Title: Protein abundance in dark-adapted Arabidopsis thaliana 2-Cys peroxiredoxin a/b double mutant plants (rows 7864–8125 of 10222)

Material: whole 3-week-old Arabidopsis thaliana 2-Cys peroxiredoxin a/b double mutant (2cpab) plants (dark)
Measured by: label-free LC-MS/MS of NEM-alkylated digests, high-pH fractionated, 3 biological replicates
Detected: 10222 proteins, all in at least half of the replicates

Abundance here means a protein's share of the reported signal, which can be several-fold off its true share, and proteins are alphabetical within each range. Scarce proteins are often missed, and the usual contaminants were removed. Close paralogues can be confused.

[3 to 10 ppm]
1g52420 AT3g15940/MVC8_7
3MMP Metalloendoproteinase 3-MMP
ABCB4 ABC transporter B family member 4
ABCC3 ABC transporter C family member 3
ABCI20 Non-intrinsic ABC protein 9
ACBP3 Acyl-CoA-binding domain 3
ACP1 Acyl carrier protein 1, chloroplastic
ACYB-2 Cytochrome b561/ferric reductase transmembrane protein family
ADS3 Palmitoyl-monogalactosyldiacylglycerol delta-7 desaturase, chloroplastic
ADT5 Arogenate dehydratase 5, chloroplastic
AGL44 AGAMOUS-like 44
AGM2 Arabinogalactan O-methyltransferase 2
AHL4 AT-hook motif nuclear-localized protein 4
AP5M AP-5 complex subunit mu
APEM9 3-phosphoinositide-dependent protein kinase-1
APG8A Autophagy-related protein
APT5 adenine phosphoribosyltransferase
ARC5 Dynamin-like protein ARC5
ARID6 AT-rich interactive domain-containing protein 6
ASF1A Probable histone chaperone ASF1A
At1g05840 Eukaryotic aspartyl protease family protein
At1g05960 ARM repeat superfamily protein
At1g09500 NAD(P)-binding Rossmann-fold superfamily protein
AT1G10350 DNAJ heat shock family protein
At1g10490 RNA cytidine acetyltransferase 1
At1g11770 Berberine bridge enzyme-like 2
At1g12010 1-aminocyclopropane-1-carboxylate oxidase 3
At1g12244 Polynucleotidyl transferase, ribonuclease H-like superfamily protein
At1g13920 Remorin family protein
At1g15790 Mediator of RNA polymerase II transcription subunit 15a-like protein
At1g16860 Uncharacterized membrane protein At1g16860
AT1G21200 F16F4.11 protein
At1g23220 Dynein light chain
At1g26660 Prefoldin chaperone subunit family protein
At1g27300 F17L21.9
AT1G35190 2-oxoglutarate (2OG) and Fe(II)-dependent oxygenase superfamily protein
At1g43140 Putative cullin-like protein 1
At1g48460 tRNA-processing ribonuclease BN
At1g56180 ATP-dependent zinc metalloprotease
At1g56290 CwfJ-like family protein
At1g62600 Flavin-containing monooxygenase FMO GS-OX-like 4
At1g62620 Flavin-containing monooxygenase
At1g64650 Molybdate-anion transporter
AT1G66900 Alpha/beta-Hydrolases superfamily protein
AT1G73200 Testis-expressed sequence 2-like protein (DUF2404)
At1g74530 Transmembrane protein
At1g75560 DNA-binding protein
At1g78180 Probable mitochondrial adenine nucleotide transporter BTL2
At1g78260 RNA-binding (RRM/RBD/RNP motifs) family protein
At1g80980 At1g80980
At2g01640/T8O11.19 Expressed protein
At2g07140 F-box and associated interaction domains-containing protein
At2g16660 Major facilitator superfamily protein
At2g27890 At2g27890
At2g33490 Hydroxyproline-rich glycoprotein family protein
At2g35790 Expressed protein
At2g37160 Transducin/WD40 repeat-like superfamily protein
At2g38680 5'-nucleotidase
At2g45520 Coiled-coil protein
At2g45920 U-box domain-containing protein
At2g47630 Alpha/beta-Hydrolases superfamily protein
At3g02320 tRNA (guanine(26)-N(2))-dimethyltransferase 2
At3g02490 Pentatricopeptide repeat-containing protein At3g02490, mitochondrial
At3g02900 Low-density receptor-like protein
At3g04490 Exportin-4 protein
At3g05810/F10A16_10 IGR motif protein
At3g06150 Cytochrome P450 family protein
AT3G06950 tRNA pseudouridine synthase
At3g07690 Glycerol-3-phosphate dehydrogenase [NAD(+)] At3g07690, cytosolic
At3g09960 Tyrosine-protein phosphatase At3g09960
At3g28020 DNA-binding protein
At3g49055 Uncharacterized protein At3g49055
At3g50230 Leucine-rich repeat protein kinase family protein
At3g50860 AP-3 complex subunit sigma
At3g54980 Pentatricopeptide repeat-containing protein At3g54980, mitochondrial
At3g60660 SKA complex subunit 1 homolog
At4g16695 Transmembrane protein
At4g17960 Phospholipid hydroperoxide glutathione peroxidase
At4g18230 UDP-N-acetylglucosamine transferase subunit ALG14-like protein
At4g19190 Uncharacterized zinc finger CCHC domain-containing protein At4g19190
At4g23330 BORCS6 domain-containing protein
At4g25180 At4g25180
At4g31115 DUF1997 family protein, putative (DUF1997)
At4g33080 AGC (cAMP-dependent, cGMP-dependent and protein kinase C) kinase family protein
At4g33700 CBS domain protein (DUF21)
At4g33780 ATP phosphoribosyltransferase regulatory subunit
At4g37560 Acetamidase/Formamidase family protein
At4g38020 At4g38020
AT4G38500.1 AT4g38500/F20M13_60
At5g10810 Enhancer of rudimentary homolog
At5g11580 AT5g11580/F15N18_170
AT5G11970 ABC family ABC transporter, putative (DUF3511)
At5g12350 Regulator of chromosome condensation (RCC1) family with FYVE zinc finger domain-containing protein
At5g15870 endo-1,3(4)-beta-glucanase
At5g23390 AT5g23390/T32G24_2
At5g28220 ER membrane protein complex subunit 2
At5g39775 Gag-Pol polyprotein/retrotransposon
At5g39840 DExH-box ATP-dependent RNA helicase DExH18, mitochondrial
At5g43910 PfkB-like carbohydrate kinase family protein
At5g44450 Alpha N-terminal protein methyltransferase 1
At5g44820 At5g44820
AT5G45660 Adenine phosphoribosyltransferase
At5g49390 Serine/threonine-protein phosphatase 4 regulatory subunit-like protein
At5g58150 Probably inactive leucine-rich repeat receptor-like protein kinase At5g58150
At5g60170 RNA binding (RRM/RBD/RNP motifs) family protein
ATNEAP3 Myosin heavy chain, cardiac protein
BAM7 Beta-amylase 7
BCM1 At2g35260/T4C15.7
BGLU8 Beta glucosidase 8
BI-1 Bax inhibitor 1
CALS12 Callose synthase 12
CDKD-2 Cyclin-dependent kinase D-2
CIB3 Basic helix-loop-helix (BHLH) DNA-binding superfamily protein
CIPK23 non-specific serine/threonine protein kinase
CKL3 Casein kinase 1-like protein 3
CLC-G Putative chloride channel-like protein CLC-g
CNGC7 Putative cyclic nucleotide-gated ion channel 7
COX19-1 Cytochrome c oxidase 19-1
CPK31 Calcium-dependent protein kinase 31
CRPK1 Cold-responsive protein kinase 1
CTL10 RING/U-box superfamily protein
CYP708A3 At1g78490
CYP71B22 Cytochrome P450 71B22
CYP76C2 Cytochrome P450 76C2
DCI1 Delta(3,5)-Delta(2,4)-dienoyl-CoA isomerase, peroxisomal
DL3768W Senescence/dehydration-associated protein-like protein
DMS3 Protein DEFECTIVE IN MERISTEM SILENCING 3
DPB Transcription factor-like protein DPB
E2FB Transcription factor E2FB
EDR4 Protein ENHANCED DISEASE RESISTANCE 4
EMB976 Tetratricopeptide repeat (TPR)-like superfamily protein
EXAD Exostosin family protein
EXO70B2 Exocyst complex component EXO70B2
F19K23.4 F19K23.4 protein
F23C21.1 Maternal effect embryo arrest 9
F27B13.190 Ypt/Rab-GAP domain of gyp1p superfamily protein
FH1 Formin-like protein 1
FKBP42 Peptidyl-prolyl cis-trans isomerase FKBP42
FLA13 Fasciclin-like arabinogalactan protein 13
FLXL1 Protein FLX-like 1
FTSH7 ATP-dependent zinc metalloprotease FTSH 7, chloroplastic
FUT12 Putative fucosyltransferase-like protein
GATA24 GATA transcription factor 24
GCP4 Gamma-tubulin complex component
GEBP GLABROUS1 enhancer-binding protein
GIF1 GRF1-interacting factor 1
GLCAT14B Beta-glucuronosyltransferase GlcAT14B
GPC1 Glycerophosphocholine acyltransferase 1
HPR3 Glyoxylate/hydroxypyruvate reductase HPR3
ICP55 Intermediate cleaving peptidase 55, mitochondrial
ILA ILITYHIA
IQD16 Protein IQ-DOMAIN 16
IQD9 Protein IQ-DOMAIN 9
KIN7C Kinesin-like protein KIN-7C, mitochondrial
LCBK1 Long-chain base (LCB) kinase 1
LECRK15 Probable L-type lectin-domain containing receptor kinase I.5
LEW1 ditrans,polycis-polyprenyl diphosphate synthase [(2E,6E)-farnesyldiphosphate specific]
LIP1P Lipoyl synthase, chloroplastic
MAC12.8 Nuclear factor kappa-B-binding protein
MCM4 DNA replication licensing factor MCM4
MED12 Mediator of RNA polymerase II transcription subunit 12
MED14 Mediator of RNA polymerase II transcription subunit 14
MED18 Mediator of RNA polymerase II transcription subunit 18
MED20A Mediator of RNA polymerase II transcription subunit 20
MED9 Mediator of RNA polymerase II transcription subunit 9
MEE6.21 Myosin heavy chain-related protein
MFDX2 Adrenodoxin-like protein 2, mitochondrial
MGN6.13 Nucleotidyltransferase family protein
MGO3.11 AP2/B3-like transcriptional factor family protein
MHF15.12 Ribosome biogenesis protein NSA2 homolog
MHJ24.11 AT5G64130 protein
MIS12 Protein MIS12 homolog
MJK13.11 AT3g15450/MJK13_11
MNA5.13 Alpha/beta-Hydrolases superfamily protein
MNB8.4 At5g52980
MORF4 Multiple organellar RNA editing factor 4, mitochondrial
MPK16 Mitogen-activated protein kinase 16
MRB17.4 AT5g54540/MRB17_4
MSI2 WD-40 repeat-containing protein MSI2
MTERF1 Transcription termination factor MTEF1, chloroplastic
MVD2 Diphosphomevalonate decarboxylase MVD2, peroxisomal
MWF20.18 AT5g43460/MWF20_18
MXL8.16 Dentin sialophosphoprotein-like protein
MYOB4 Probable myosin-binding protein 4
Myosin Myosin-15
NAC100 NAC domain containing protein 100
NARA5 AT4g27600/T29A15_90
ND2 NADH-ubiquinone oxidoreductase chain 2
NDA1 Internal alternative NAD(P)H-ubiquinone oxidoreductase A1, mitochondrial
NFYB2 Nuclear transcription factor Y subunit B-2
NPC3 Non-specific phospholipase C3
NSP4 Thiohydroximate-O-sulfate sulfur/sulfate-lyase (nitrile-forming) NSP4
NSUN5 25S rRNA (cytosine-C(5))-methyltransferase NSUN5
NTP6 PAP/OAS1 substrate-binding domain superfamily
NUP88 Nuclear pore complex protein NUP88
O3L1 Protein OXIDATIVE STRESS 3 LIKE 1
OFUT16 O-fucosyltransferase 16
OM47 AT3g27930/K24A2_2
OST1 Protein kinase superfamily protein
PAIPP2 Protein PARALOG OF AIPP2
PAP18 Purple acid phosphatase 18
PATL5 Patellin-5
PBL27 Serine/threonine-protein kinase PBL27
PBP2 PYK10-binding protein 2
PHYD Phytochrome D
PIP2-3 Aquaporin PIP2-3
POLA2 DNA polymerase alpha subunit B
PP2A1 Serine/threonine-protein phosphatase PP2A-1 catalytic subunit
PVA31 Vesicle-associated protein 3-1
RABA1F Ras-related protein RABA1f
RAT5 Histone H2A.6
RBL20 Rhomboid-like protein 20
REM10 B3 domain-containing protein REM10
RGLG2 E3 ubiquitin-protein ligase RGLG2
RH36 DEAD-box ATP-dependent RNA helicase 36
Ribonuclease Ribonuclease H2 subunit A
RLK7 Receptor-like protein kinase 7
RLP51 Receptor-like protein 51
RLP9 Receptor like protein 9
RNAligase tRNA ligase 1
RPL39A Large ribosomal subunit protein eL39z/eL39x
RPSaB Small ribosomal subunit protein uS2y
RRL Protein RETARDED ROOT GROWTH-LIKE
SCC2 Sister chromatid cohesion protein SCC2
SCPL7 Serine carboxypeptidase-like 7
SD25 G-type lectin S-receptor-like serine/threonine-protein kinase SD2-5
SFR6 Sensitive to freezing 6
SPX1 SPX domain-containing protein 1
SRK2I Serine/threonine-protein kinase SRK2I
SRPK4 Ser/arg-rich protein kinase 4
STKL2 Transcription factor STKL2
STY8 Serine/threonine-protein kinase STY8
SYP42 Syntaxin-42
T17J13.180
T22E19.15 Aerobic coproporphyrinogen-III oxidase (DUF1218)
T7M13.15 Single-stranded nucleic acid binding R3H protein
TAF11 Transcription initiation factor TFIID subunit 11
TBL2 Protein trichome birefringence-like 2
TBP1 TATA-box-binding protein 1
TFIIB2 Transcription initiation factor IIB-2
THY-1 Bifunctional dihydrofolate reductase-thymidylate synthase 1
TOPP4 Serine/threonine-protein phosphatase PP1 isozyme 4
TPS11 Probable alpha,alpha-trehalose-phosphate synthase [UDP-forming] 11
TRB2 Telomere repeat-binding factor 2
TRM8 GPI-anchored adhesin-like protein
TRO Protein TRAUCO
TRZ3 tRNase Z TRZ3, mitochondrial
TTL3 Inactive TPR repeat-containing thioredoxin TTL3
Ubinuclein Wound-responsive family protein
UCR1-1 Cytochrome b-c1 complex subunit Rieske-1, mitochondrial
UGD1 UDP-glucose 6-dehydrogenase 1
UGT86A1 UDP-glycosyltransferase 86A1
UP9 AT1G29120 protein
VPS18 Vacuolar sorting protein 18
WAKL16 Putative wall-associated receptor kinase-like 16
WIP1 WPP domain-interacting protein 1
WOX13 WUSCHEL-related homeobox 13
XBAT35 Putative E3 ubiquitin-protein ligase XBAT35
XLG1 Extra-large guanine nucleotide-binding protein 1
XPD General transcription and DNA repair factor IIH helicase subunit XPD
YIP4B Protein YIP4b
YSL5 Probable metal-nicotianamine transporter YSL5